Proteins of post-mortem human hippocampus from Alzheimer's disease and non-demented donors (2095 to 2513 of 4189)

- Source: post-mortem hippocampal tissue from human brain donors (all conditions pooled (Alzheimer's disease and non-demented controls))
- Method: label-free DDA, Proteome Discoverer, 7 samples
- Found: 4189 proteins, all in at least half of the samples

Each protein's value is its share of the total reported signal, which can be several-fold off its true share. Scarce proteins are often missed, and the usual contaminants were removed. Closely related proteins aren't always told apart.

- CLVS2, Clavesin-2: 21 ppm
- RPL18A, Large ribosomal subunit protein eL20: 21 ppm
- ADGRL3, Adhesion G protein-coupled receptor L3: 21 ppm
- ME1, NADP-dependent malic enzyme: 21 ppm
- CEP41, Centrosomal protein of 41 kDa: 21 ppm
- UROD, Uroporphyrinogen decarboxylase: 21 ppm
- GMPS, GMP synthase [glutamine-hydrolyzing]: 21 ppm
- ARHGAP39, Rho GTPase-activating protein 39: 21 ppm
- CTPS1, CTP synthase 1: 21 ppm
- CCDC88A, Girdin: 21 ppm
- FAF2, FAS-associated factor 2: 21 ppm
- CPNE1, Copine-1: 21 ppm
- SORT1, Sortilin: 21 ppm
- CERS1, Ceramide synthase 1: 21 ppm
- PSMB7, Proteasome subunit beta type-7: 21 ppm
- AIMP2, Aminoacyl tRNA synthase complex-interacting multifunctional protein 2: 21 ppm
- RRBP1, Ribosome-binding protein 1: 21 ppm
- GLG1, Golgi apparatus protein 1: 21 ppm
- INPP1, Inositol polyphosphate 1-phosphatase: 21 ppm
- STRN3, Striatin-3: 21 ppm
- WIPI2, WD repeat domain phosphoinositide-interacting protein 2: 21 ppm
- MTAP, S-methyl-5'-thioadenosine phosphorylase: 21 ppm
- CSNK2A2, Casein kinase II subunit alpha': 21 ppm
- CCDC124, Coiled-coil domain-containing protein 124: 21 ppm
- ATP6AP1, V-type proton ATPase subunit S1: 21 ppm
- DNAJB4, DnaJ homolog subfamily B member 4: 21 ppm
- EGFR, Epidermal growth factor receptor: 21 ppm
- VPS51, Vacuolar protein sorting-associated protein 51 homolog: 21 ppm
- EIF3F, Eukaryotic translation initiation factor 3 subunit F: 21 ppm
- PURB, Transcriptional regulator protein Pur-beta: 21 ppm
- PRRT1, Proline-rich transmembrane protein 1: 21 ppm
- SNTB2, Beta-2-syntrophin: 21 ppm
- MTMR2, Phosphatidylinositol-3,5-bisphosphate 3-phosphatase MTMR2: 20 ppm
- MYEF2, Myelin expression factor 2: 20 ppm
- DOC2A, Double C2-like domain-containing protein alpha: 20 ppm
- GSTT2B, Glutathione S-transferase theta-2B: 20 ppm
- PHYHD1, Phytanoyl-CoA dioxygenase domain-containing protein 1: 20 ppm
- RAE1, mRNA export factor RAE1: 20 ppm
- MT-ATP8, ATP synthase F(0) complex subunit 8: 20 ppm
- TMEM33, Transmembrane protein 33: 20 ppm
- ARL15, ADP-ribosylation factor-like protein 15: 20 ppm
- RPL32, Large ribosomal subunit protein eL32: 20 ppm
- GRN, Progranulin: 20 ppm
- GNA11, Guanine nucleotide-binding protein subunit alpha-11: 20 ppm
- SIPA1L1, Signal-induced proliferation-associated 1-like protein 1: 20 ppm
- GAD2, Glutamate decarboxylase 2: 20 ppm
- PSMD10, 26S proteasome non-ATPase regulatory subunit 10: 20 ppm
- FERRY3, Ferry endosomal RAB5 effector complex subunit 3: 20 ppm
- EPHX2, Bifunctional epoxide hydrolase 2: 20 ppm
- SCRIB, Protein scribble homolog: 20 ppm
- ATXN2L, Ataxin-2-like protein: 20 ppm
- RAB21, Ras-related protein Rab-21: 20 ppm
- NUDT21, Cleavage and polyadenylation specificity factor subunit 5: 20 ppm
- OGFRL1, Opioid growth factor receptor-like protein 1: 20 ppm
- NPLOC4, Nuclear protein localization protein 4 homolog: 20 ppm
- SPECC1, Cytospin-B: 20 ppm
- NT5E, 5'-nucleotidase: 20 ppm
- AKT3, RAC-gamma serine/threonine-protein kinase: 20 ppm
- ISCA2, Iron-sulfur cluster assembly 2 homolog, mitochondrial: 20 ppm
- A1BG, Alpha-1B-glycoprotein: 20 ppm
- CSPG5, Chondroitin sulfate proteoglycan 5: 20 ppm
- TWF1, Twinfilin-1: 20 ppm
- HEBP2, Heme-binding protein 2: 20 ppm
- SEMA4D, Semaphorin-4D: 20 ppm
- CSRP2, Cysteine and glycine-rich protein 2: 20 ppm
- ACYP1, Acylphosphatase-1: 20 ppm
- SACM1L, Phosphatidylinositol-3-phosphatase SAC1: 20 ppm
- MANF, Mesencephalic astrocyte-derived neurotrophic factor: 20 ppm
- LINGO1, Leucine-rich repeat and immunoglobulin-like domain-containing nogo receptor-interacting protein 1: 20 ppm
- CACNA1B, Voltage-dependent N-type calcium channel subunit alpha-1B: 20 ppm
- FLII, Protein flightless-1 homolog: 20 ppm
- SLC4A10, Sodium-driven chloride bicarbonate exchanger: 20 ppm
- SAR1A, Small COPII coat GTPase SAR1A: 20 ppm
- RIC8A, Chaperone Ric-8A: 20 ppm
- KIAA1549L, UPF0606 protein KIAA1549L: 20 ppm
- GRK2, Beta-adrenergic receptor kinase 1: 20 ppm
- SULT4A1, Sulfotransferase 4A1: 20 ppm
- DDX5, Probable ATP-dependent RNA helicase DDX5: 20 ppm
- MGST1, Microsomal glutathione S-transferase 1: 20 ppm
- APOH, Beta-2-glycoprotein 1: 20 ppm
- RIMBP2, RIMS-binding protein 2: 20 ppm
- SNRPD1, Small nuclear ribonucleoprotein Sm D1: 20 ppm
- ARHGEF12, Rho guanine nucleotide exchange factor 12: 20 ppm
- CDC5L, Cell division cycle 5-like protein: 20 ppm
- PABPC4, Polyadenylate-binding protein 4: 20 ppm
- CAMKK2, Calcium/calmodulin-dependent protein kinase kinase 2: 20 ppm
- B4GAT1, Beta-1,4-glucuronyltransferase 1: 19 ppm
- ARFGAP2, ADP-ribosylation factor GTPase-activating protein 2: 19 ppm
- PALLD, Palladin: 19 ppm
- EIF3I, Eukaryotic translation initiation factor 3 subunit I: 19 ppm
- RAB22A, Ras-related protein Rab-22A: 19 ppm
- REPS1, RalBP1-associated Eps domain-containing protein 1: 19 ppm
- PMPCA, Mitochondrial-processing peptidase subunit alpha: 19 ppm
- PCDH9, Protocadherin-9: 19 ppm
- ROGDI, Protein rogdi homolog: 19 ppm
- NLGN2, Neuroligin-2: 19 ppm
- YKT6, Synaptobrevin homolog YKT6: 19 ppm
- QARS1, Glutamine--tRNA ligase: 19 ppm
- TPR, Nucleoprotein TPR: 19 ppm
- CLPB, Mitochondrial disaggregase: 19 ppm
- HOOK3, Protein Hook homolog 3: 19 ppm
- CUL2, Cullin-2: 19 ppm
- MINDY1, Ubiquitin carboxyl-terminal hydrolase MINDY-1: 19 ppm
- CCSAP, Centriole, cilia and spindle-associated protein: 19 ppm
- AASDHPPT, L-aminoadipate-semialdehyde dehydrogenase-phosphopantetheinyl transferase: 19 ppm
- EARS2, Nondiscriminating glutamyl-tRNA synthetase EARS2, mitochondrial: 19 ppm
- PSMD8, 26S proteasome non-ATPase regulatory subunit 8: 19 ppm
- TSFM, Elongation factor Ts, mitochondrial: 19 ppm
- SDR39U1, Epimerase family protein SDR39U1: 19 ppm
- APBA1, Amyloid-beta A4 precursor protein-binding family A member 1: 19 ppm
- CXADR, Coxsackievirus and adenovirus receptor: 19 ppm
- CPT1A, Carnitine O-palmitoyltransferase 1, liver isoform: 19 ppm
- ACSS1, Acetyl-coenzyme A synthetase 2-like, mitochondrial: 19 ppm
- ALDH1B1, Aldehyde dehydrogenase X, mitochondrial: 19 ppm
- ITFG1, T-cell immunomodulatory protein: 19 ppm
- KIF3B, Kinesin-like protein KIF3B: 19 ppm
- RPS26, Small ribosomal subunit protein eS26: 19 ppm
- BMERB1, bMERB domain-containing protein 1: 19 ppm
- HMGB2, High mobility group protein B2: 19 ppm
- PIP4P2, Type 2 phosphatidylinositol 4,5-bisphosphate 4-phosphatase: 19 ppm
- LRPAP1, Alpha-2-macroglobulin receptor-associated protein: 19 ppm
- FAM169A, Soluble lamin-associated protein of 75 kDa: 19 ppm
- ENOPH1, Enolase-phosphatase E1: 19 ppm
- SLC25A1, Tricarboxylate transport protein, mitochondrial: 19 ppm
- HSDL1, Inactive hydroxysteroid dehydrogenase-like protein 1: 19 ppm
- D2HGDH, D-2-hydroxyglutarate dehydrogenase, mitochondrial: 19 ppm
- TIMM10, Mitochondrial import inner membrane translocase subunit Tim10: 19 ppm
- LTF, Lactotransferrin: 19 ppm
- SF3B2, Splicing factor 3B subunit 2: 19 ppm
- CMTM4, CKLF-like MARVEL transmembrane domain-containing protein 4: 19 ppm
- SCFD1, Sec1 family domain-containing protein 1: 19 ppm
- GATD1, Glutamine amidotransferase-like class 1 domain-containing protein 1: 19 ppm
- TOMM40, Mitochondrial import receptor subunit TOM40 homolog: 19 ppm
- VPS11, Vacuolar protein sorting-associated protein 11 homolog: 19 ppm
- SCG3, Secretogranin-3: 19 ppm
- PPA2, Inorganic pyrophosphatase 2, mitochondrial: 19 ppm
- TERF2IP, Telomeric repeat-binding factor 2-interacting protein 1: 19 ppm
- LAMP1, Lysosome-associated membrane glycoprotein 1: 19 ppm
- ITGB8, Integrin beta-8: 18 ppm
- LYRM7, Complex III assembly factor LYRM7: 18 ppm
- LRRFIP1, Leucine-rich repeat flightless-interacting protein 1: 18 ppm
- LYPLA2, Acyl-protein thioesterase 2: 18 ppm
- CPPED1, Serine/threonine-protein phosphatase CPPED1: 18 ppm
- PPP2R5C, Serine/threonine-protein phosphatase 2A 56 kDa regulatory subunit gamma isoform: 18 ppm
- ACSL1, Long-chain-fatty-acid--CoA ligase 1: 18 ppm
- PDK2, [Pyruvate dehydrogenase (acetyl-transferring)] kinase isozyme 2, mitochondrial: 18 ppm
- CDKN1B, Cyclin-dependent kinase inhibitor 1B: 18 ppm
- UBE2I, SUMO-conjugating enzyme UBC9: 18 ppm
- VPS45, Vacuolar protein sorting-associated protein 45: 18 ppm
- NAP1L5, Nucleosome assembly protein 1-like 5: 18 ppm
- LYRM4, LYR motif-containing protein 4: 18 ppm
- ITPK1, Inositol-tetrakisphosphate 1-kinase: 18 ppm
- MAP4K4, Mitogen-activated protein kinase kinase kinase kinase 4: 18 ppm
- CALCOCO1, Calcium-binding and coiled-coil domain-containing protein 1: 18 ppm
- ATP9A, Probable phospholipid-transporting ATPase IIA: 18 ppm
- NAE1, NEDD8-activating enzyme E1 regulatory subunit: 18 ppm
- PEX11B, Peroxisomal membrane protein 11B: 18 ppm
- PPP1R11, E3 ubiquitin-protein ligase PPP1R11: 18 ppm
- PLCG1, 1-phosphatidylinositol 4,5-bisphosphate phosphodiesterase gamma-1: 18 ppm
- EFEMP1, EGF-containing fibulin-like extracellular matrix protein 1: 18 ppm
- ILK, Scaffold protein ILK: 18 ppm
- SMS, Spermine synthase: 18 ppm
- RBBP9, Serine hydrolase RBBP9: 18 ppm
- RPL34, Large ribosomal subunit protein eL34: 18 ppm
- TIMM29, Mitochondrial import inner membrane translocase subunit Tim29: 18 ppm
- RAPH1, Ras-associated and pleckstrin homology domains-containing protein 1: 18 ppm
- RALB, Ras-related protein Ral-B: 18 ppm
- CHCHD4, Mitochondrial intermembrane space import and assembly protein 40: 18 ppm
- LMAN1, Protein ERGIC-53: 18 ppm
- ARL6IP1, ADP-ribosylation factor-like protein 6-interacting protein 1: 18 ppm
- JAM2, Junctional adhesion molecule B: 18 ppm
- SPON1, Spondin-1: 18 ppm
- PDE4D, 3',5'-cyclic-AMP phosphodiesterase 4D: 18 ppm
- UBA3, NEDD8-activating enzyme E1 catalytic subunit: 18 ppm
- UNC13A, Protein unc-13 homolog A: 18 ppm
- CYLD, Ubiquitin carboxyl-terminal hydrolase CYLD: 18 ppm
- REEP2, Receptor expression-enhancing protein 2: 18 ppm
- EPB41, Protein 4.1: 18 ppm
- TXNDC5, Thioredoxin domain-containing protein 5: 18 ppm
- COL12A1, Collagen alpha-1(XII) chain: 18 ppm
- CBARP, Voltage-dependent calcium channel beta subunit-associated regulatory protein: 18 ppm
- TMX1, Thioredoxin-related transmembrane protein 1: 18 ppm
- POR, NADPH--cytochrome P450 reductase: 18 ppm
- RPS27L, Ribosomal protein eS27-like: 18 ppm
- AGT, Angiotensinogen: 18 ppm
- MOB1B, MOB kinase activator 1B: 17 ppm
- CNTFR, Ciliary neurotrophic factor receptor subunit alpha: 17 ppm
- PPID, Peptidyl-prolyl cis-trans isomerase D: 17 ppm
- CELSR2, Cadherin EGF LAG seven-pass G-type receptor 2: 17 ppm
- S100A9, Protein S100-A9: 17 ppm
- STK24, Serine/threonine-protein kinase 24: 17 ppm
- UQCR10, Cytochrome b-c1 complex subunit 9: 17 ppm
- CTNNA1, Catenin alpha-1: 17 ppm
- RPA2, Replication protein A 32 kDa subunit: 17 ppm
- RNASE1, Ribonuclease pancreatic: 17 ppm
- ITGA6, Integrin alpha-6: 17 ppm
- SAMHD1, Deoxynucleoside triphosphate triphosphohydrolase SAMHD1: 17 ppm
- NAPRT, Nicotinate phosphoribosyltransferase: 17 ppm
- ACACA, Acetyl-CoA carboxylase 1: 17 ppm
- SLC17A6, Vesicular glutamate transporter 2: 17 ppm
- CRIP1, Cysteine-rich protein 1: 17 ppm
- PPM1F, Protein phosphatase 1F: 17 ppm
- SCYL1, N-terminal kinase-like protein: 17 ppm
- UBA5, Ubiquitin-like modifier-activating enzyme 5: 17 ppm
- ELMO2, Engulfment and cell motility protein 2: 17 ppm
- RHEB, GTP-binding protein Rheb: 17 ppm
- PTP4A2, Protein tyrosine phosphatase type IVA 2: 17 ppm
- SMOC1, SPARC-related modular calcium-binding protein 1: 17 ppm
- KCMF1, E3 ubiquitin-protein ligase KCMF1: 17 ppm
- SPARC, SPARC: 17 ppm
- LMTK3, Serine/threonine-protein kinase LMTK3: 17 ppm
- MPRIP, Myosin phosphatase Rho-interacting protein: 17 ppm
- PGM2, Phosphopentomutase: 17 ppm
- LARS2, Leucine--tRNA ligase, mitochondrial: 17 ppm
- CD200, OX-2 membrane glycoprotein: 17 ppm
- RNF126, E3 ubiquitin-protein ligase RNF126: 17 ppm
- RRAS, Ras-related protein R-Ras: 17 ppm
- RO60, RNA-binding protein RO60: 17 ppm
- CZIB, CXXC motif containing zinc binding protein: 17 ppm
- TIMM50, Mitochondrial import inner membrane translocase subunit TIM50: 17 ppm
- LRRC8A, Volume-regulated anion channel subunit LRRC8A: 17 ppm
- PTPRN2, Receptor-type tyrosine-protein phosphatase N2: 17 ppm
- MPP1, 55 kDa erythrocyte membrane protein: 17 ppm
- ACAD9, Complex I assembly factor ACAD9, mitochondrial: 17 ppm
- EXOC2, Exocyst complex component 2: 17 ppm
- APCS, Serum amyloid P-component: 17 ppm
- TIMM44, Mitochondrial import inner membrane translocase subunit TIM44: 17 ppm
- GNAI3, Guanine nucleotide-binding protein G(i) subunit alpha-3: 17 ppm
- HBS1L, HBS1-like protein: 17 ppm
- ARMC10, Armadillo repeat-containing protein 10: 17 ppm
- FBXL16, F-box/LRR-repeat protein 16: 17 ppm
- ARCN1, Coatomer subunit delta: 17 ppm
- FOLH1, Glutamate carboxypeptidase 2: 17 ppm
- NINJ2, Ninjurin-2: 17 ppm
- SNX30, Sorting nexin-30: 17 ppm
- LAMB1, Laminin subunit beta-1: 17 ppm
- UBE3A, Ubiquitin-protein ligase E3A: 17 ppm
- OSBPL1A, Oxysterol-binding protein-related protein 1: 17 ppm
- SF3A1, Splicing factor 3A subunit 1: 17 ppm
- SRRM2, Serine/arginine repetitive matrix protein 2: 16 ppm
- NAV1, Neuron navigator 1: 16 ppm
- ITPR1, Inositol 1,4,5-trisphosphate-gated calcium channel ITPR1: 16 ppm
- STX4, Syntaxin-4: 16 ppm
- EIF4A1, Eukaryotic initiation factor 4A-I: 16 ppm
- ANK1, Ankyrin-1: 16 ppm
- COPS7B, COP9 signalosome complex subunit 7b: 16 ppm
- COQ9, Ubiquinone biosynthesis protein COQ9, mitochondrial: 16 ppm
- PFDN1, Prefoldin subunit 1: 16 ppm
- RBX1, E3 ubiquitin-protein ligase RBX1: 16 ppm
- CALB1, Calbindin: 16 ppm
- ITPKB, Inositol-trisphosphate 3-kinase B: 16 ppm
- ITGB4, Integrin beta-4: 16 ppm
- TRAPPC3, Trafficking protein particle complex subunit 3: 16 ppm
- RETREG2, Reticulophagy regulator 2: 16 ppm
- VPS13A, Intermembrane lipid transfer protein VPS13A: 16 ppm
- TIMM9, Mitochondrial import inner membrane translocase subunit Tim9: 16 ppm
- CFB, Complement factor B: 16 ppm
- PLSCR4, Phospholipid scramblase 4: 16 ppm
- PSMA4, Proteasome subunit alpha type-4: 16 ppm
- VAMP1, Vesicle-associated membrane protein 1: 16 ppm
- SNRNP70, U1 small nuclear ribonucleoprotein 70 kDa: 16 ppm
- ZNF428, Zinc finger protein 428: 16 ppm
- ANKMY2, Ankyrin repeat and MYND domain-containing protein 2: 16 ppm
- RPS15, Small ribosomal subunit protein uS19: 16 ppm
- PTGES2, Prostaglandin E synthase 2: 16 ppm
- TSG101, Tumor susceptibility gene 101 protein: 16 ppm
- NDUFAF4, NADH dehydrogenase [ubiquinone] 1 alpha subcomplex assembly factor 4: 16 ppm
- HDAC11, Histone deacetylase 11: 16 ppm
- UQCC2, Ubiquinol-cytochrome c reductase complex assembly factor 2: 16 ppm
- BCLAF1, Bcl-2-associated transcription factor 1: 16 ppm
- CCDC92, Coiled-coil domain-containing protein 92: 15 ppm
- SLC6A11, Sodium- and chloride-dependent GABA transporter 3: 15 ppm
- BTF3L4, Transcription factor BTF3 homolog 4: 15 ppm
- CACNA1E, Voltage-dependent R-type calcium channel subunit alpha-1E: 15 ppm
- CUL1, Cullin-1: 15 ppm
- STRN4, Striatin-4: 15 ppm
- SEPTIN10, Septin-10: 15 ppm
- SPG11, Spatacsin: 15 ppm
- FRRS1L, DOMON domain-containing protein FRRS1L: 15 ppm
- CAMLG, Guided entry of tail-anchored proteins factor CAMLG: 15 ppm
- EFHD1, EF-hand domain-containing protein D1: 15 ppm
- PPP1R1A, Protein phosphatase 1 regulatory subunit 1A: 15 ppm
- SNAP23, Synaptosomal-associated protein 23: 15 ppm
- H1-10, Histone H1.10: 15 ppm
- DAAM2, Disheveled-associated activator of morphogenesis 2: 15 ppm
- MROH1, Maestro heat-like repeat-containing protein family member 1: 15 ppm
- TAOK1, Serine/threonine-protein kinase TAO1: 15 ppm
- CAMSAP1, Calmodulin-regulated spectrin-associated protein 1: 15 ppm
- HLA-B, HLA class I histocompatibility antigen, B alpha chain: 15 ppm
- SF1, Splicing factor 1: 15 ppm
- NME1, Nucleoside diphosphate kinase A: 15 ppm
- EXOC8, Exocyst complex component 8: 15 ppm
- TXN2, Thioredoxin, mitochondrial: 15 ppm
- SUGP2, SURP and G-patch domain-containing protein 2: 15 ppm
- COL25A1, Collagen alpha-1(XXV) chain: 15 ppm
- TUSC2, Tumor suppressor candidate 2: 15 ppm
- DCTN6, Dynactin subunit 6: 15 ppm
- FAM107B, Protein FAM107B: 15 ppm
- SRRT, Serrate RNA effector molecule homolog: 15 ppm
- TRIM25, E3 ubiquitin/ISG15 ligase TRIM25: 15 ppm
- UBE4A, Ubiquitin conjugation factor E4 A: 15 ppm
- CYBRD1, Plasma membrane ascorbate-dependent reductase CYBRD1: 15 ppm
- RBBP4, Histone-binding protein RBBP4: 15 ppm
- TSC22D4, TSC22 domain family protein 4: 15 ppm
- SET, Protein SET: 15 ppm
- CHMP3, Charged multivesicular body protein 3: 15 ppm
- SPTA1, Spectrin alpha chain, erythrocytic 1: 15 ppm
- API5, Apoptosis inhibitor 5: 15 ppm
- HCLS1, Hematopoietic lineage cell-specific protein: 15 ppm
- PLCL2, Inactive phospholipase C-like protein 2: 15 ppm
- MLEC, Malectin: 15 ppm
- RFTN2, Raftlin-2: 15 ppm
- GDE1, Glycerophosphodiester phosphodiesterase 1: 15 ppm
- VPS13C, Intermembrane lipid transfer protein VPS13C: 15 ppm
- UBQLN2, Ubiquilin-2: 15 ppm
- GRM2, Metabotropic glutamate receptor 2: 15 ppm
- ADAR, Double-stranded RNA-specific adenosine deaminase: 15 ppm
- VPS50, Syndetin: 15 ppm
- TXNRD2, Thioredoxin reductase 2, mitochondrial: 15 ppm
- PTBP2, Polypyrimidine tract-binding protein 2: 15 ppm
- KIFBP, KIF-binding protein: 15 ppm
- AVL9, Late secretory pathway protein AVL9 homolog: 15 ppm
- AGPAT5, 1-acyl-sn-glycerol-3-phosphate acyltransferase epsilon: 15 ppm
- TRAPPC9, Trafficking protein particle complex subunit 9: 15 ppm
- UBXN1, UBX domain-containing protein 1: 14 ppm
- EIPR1, EARP and GARP complex-interacting protein 1: 14 ppm
- CCNY, Cyclin-Y: 14 ppm
- SORBS3, Vinexin: 14 ppm
- PICALM, Phosphatidylinositol-binding clathrin assembly protein: 14 ppm
- SLC27A4, Long-chain fatty acid transport protein 4: 14 ppm
- CBX1, Chromobox protein homolog 1: 14 ppm
- CAMK1, Calcium/calmodulin-dependent protein kinase type 1: 14 ppm
- PSMB3, Proteasome subunit beta type-3: 14 ppm
- TBCC, Tubulin-specific chaperone C: 14 ppm
- RPL39, Large ribosomal subunit protein eL39: 14 ppm
- FXR1, RNA-binding protein FXR1: 14 ppm
- EXOC3, Exocyst complex component 3: 14 ppm
- SF3B1, Splicing factor 3B subunit 1: 14 ppm
- TOR1AIP1, Torsin-1A-interacting protein 1: 14 ppm
- CRELD1, Protein disulfide isomerase CRELD1: 14 ppm
- ERH, Enhancer of rudimentary homolog: 14 ppm
- DGKG, Diacylglycerol kinase gamma: 14 ppm
- DAZAP1, DAZ-associated protein 1: 14 ppm
- IMPDH2, Inosine-5'-monophosphate dehydrogenase 2: 14 ppm
- ARPIN, Arpin: 14 ppm
- CIRBP, Cold-inducible RNA-binding protein: 14 ppm
- CACNA2D2, Voltage-dependent calcium channel subunit alpha-2/delta-2: 14 ppm
- SLC14A1, Urea transporter 1: 14 ppm
- RPE, Ribulose-phosphate 3-epimerase: 14 ppm
- ETHE1, Persulfide dioxygenase ETHE1, mitochondrial: 14 ppm
- MYDGF, Myeloid-derived growth factor: 14 ppm
- GLRX3, Glutaredoxin-3: 14 ppm
- GUCY1B1, Guanylate cyclase soluble subunit beta-1: 14 ppm
- ARHGAP5, Rho GTPase-activating protein 5: 14 ppm
- COG5, Conserved oligomeric Golgi complex subunit 5: 14 ppm
- RAB4A, Ras-related protein Rab-4A: 14 ppm
- RDH13, Retinol dehydrogenase 13: 14 ppm
- CHCHD2, Coiled-coil-helix-coiled-coil-helix domain-containing protein 2: 14 ppm
- CYFIP1, Cytoplasmic FMR1-interacting protein 1: 14 ppm
- NUDT16, U8 snoRNA-decapping enzyme: 14 ppm
- VPS26A, Vacuolar protein sorting-associated protein 26A: 14 ppm
- CARM1, Histone-arginine methyltransferase CARM1: 14 ppm
- RPL21, Large ribosomal subunit protein eL21: 14 ppm
- RPTOR, Regulatory-associated protein of mTOR: 14 ppm
- WDR91, WD repeat-containing protein 91: 14 ppm
- EIF3H, Eukaryotic translation initiation factor 3 subunit H: 14 ppm
- PAIP1, Polyadenylate-binding protein-interacting protein 1: 14 ppm
- LUZP1, Leucine zipper protein 1: 14 ppm
- MEGF9, Multiple epidermal growth factor-like domains protein 9: 14 ppm
- FBXO41, F-box only protein 41: 14 ppm
- CORO2A, Coronin-2A: 14 ppm
- EXOC5, Exocyst complex component 5: 14 ppm
- LYPLAL1, Lysophospholipase-like protein 1: 14 ppm
- RIN1, Ras and Rab interactor 1: 14 ppm
- DCN, Decorin: 14 ppm
- GUCY1A2, Guanylate cyclase soluble subunit alpha-2: 14 ppm
- EIF3L, Eukaryotic translation initiation factor 3 subunit L: 14 ppm
- NCSTN, Nicastrin: 14 ppm
- CCK, Cholecystokinin: 14 ppm
- PTK2, Focal adhesion kinase 1: 14 ppm
- FDX2, Ferredoxin-2, mitochondrial: 14 ppm
- EXOC1, Exocyst complex component 1: 14 ppm
- ABHD11, sn-1-specific diacylglycerol lipase ABHD11: 14 ppm
- PDHA2, Pyruvate dehydrogenase E1 component subunit alpha, testis-specific form, mitochondrial: 14 ppm
- GSTM5, Glutathione S-transferase Mu 5: 14 ppm
- FXN, Frataxin, mitochondrial: 14 ppm
- PLCXD3, PI-PLC X domain-containing protein 3: 14 ppm
- HSPB6, Heat shock protein beta-6: 14 ppm
- SCAI, Protein SCAI: 14 ppm
- VWA5A, von Willebrand factor A domain-containing protein 5A: 14 ppm
- CCDC93, Coiled-coil domain-containing protein 93: 14 ppm
- TACO1, Translational activator of cytochrome c oxidase 1: 14 ppm
- FAM131B, Protein FAM131B: 13 ppm
- ENTPD3, Ectonucleoside triphosphate diphosphohydrolase 3: 13 ppm
- EIF1, Eukaryotic translation initiation factor 1: 13 ppm
- EIF3B, Eukaryotic translation initiation factor 3 subunit B: 13 ppm
- CHMP6, Charged multivesicular body protein 6: 13 ppm
- STAMBP, STAM-binding protein: 13 ppm
- NRP2, Neuropilin-2: 13 ppm
- BABAM1, BRISC and BRCA1-A complex member 1: 13 ppm
- H2BC18, Histone H2B type 2-F: 13 ppm
- BLMH, Bleomycin hydrolase: 13 ppm
- DHX15, ATP-dependent RNA helicase DHX15: 13 ppm
- PANK2, Pantothenate kinase 2, mitochondrial: 13 ppm
- VTN, Vitronectin: 13 ppm
- PRPSAP1, Phosphoribosyl pyrophosphate synthase-associated protein 1: 13 ppm
- TMX3, Protein disulfide-isomerase TMX3: 13 ppm
- OSBPL8, Oxysterol-binding protein-related protein 8: 13 ppm
- NOP56, Nucleolar protein 56: 13 ppm
- SLC30A1, Proton-coupled zinc antiporter SLC30A1: 13 ppm
- TECPR1, Tectonin beta-propeller repeat-containing protein 1: 13 ppm
- TNPO2, Transportin-2: 13 ppm
- DNAJB6, DnaJ homolog subfamily B member 6: 13 ppm
- TTN, Titin: 13 ppm
- S100A8, Protein S100-A8: 13 ppm
- RALBP1, RalA-binding protein 1: 13 ppm
- NDUFAF3, NADH dehydrogenase [ubiquinone] 1 alpha subcomplex assembly factor 3: 13 ppm
- Mgu, Uroporphyrinogen-III synthase: 13 ppm
- PNPT1, Polyribonucleotide nucleotidyltransferase 1, mitochondrial: 13 ppm